## RPS16A (Small ribosomal subunit protein uS9) in Candida albicans [A0A1D8PCW6]

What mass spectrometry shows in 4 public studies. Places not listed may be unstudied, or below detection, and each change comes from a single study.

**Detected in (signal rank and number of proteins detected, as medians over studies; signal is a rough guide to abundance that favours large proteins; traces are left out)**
- cultured cells: #120 of 3600 (3 studies, 86 to 200)
- bone marrow-derived macrophages (Mus musculus with Candida albicans): #220 of 9300 (1 study)

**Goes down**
- Candida albicans SC5314 cells; Lee medium vs YNB minimal medium: 3.1-fold (n=4)
- Candida albicans cells; 15 min copper stress vs before copper, wild type: 1.8-fold (n=3)